**TCDM_04248 Proteasome subunit alpha type in Trypanosoma cruzi**

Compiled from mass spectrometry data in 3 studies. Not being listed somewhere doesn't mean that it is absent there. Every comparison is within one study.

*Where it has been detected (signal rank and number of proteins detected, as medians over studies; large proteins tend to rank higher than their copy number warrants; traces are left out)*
cultured cells (Trypanosoma cruzi with Rattus norvegicus); rank 260 of 3100 (1 study)
cultured cells; rank 380 of 3200 (3 studies, 290 to 390)
cultured cells; rank 710 of 1900 (1 study)

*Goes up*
metacyclic trypomastigotes vs epimastigotes [Trypanosoma cruzi Sylvio X10 metacyclic trypomastigotes purified from culture vs Trypanosoma cruzi Sylvio X10 epimastigotes from axenic culture]: 1.3x (n=4)
amastigotes vs epimastigotes [Trypanosoma cruzi Sylvio X10 amastigotes purified from infected H9-C2 cardiomyocyte cultures vs Trypanosoma cruzi Sylvio X10 epimastigotes from axenic culture]: 1.4x (n=4)
cell-derived trypomastigotes vs epimastigotes [Trypanosoma cruzi Sylvio X10 cell culture-derived trypomastigotes from infected H9-C2 cardiomyocyte cultures vs Trypanosoma cruzi Sylvio X10 epimastigotes from axenic culture]: 1.4x (n=4)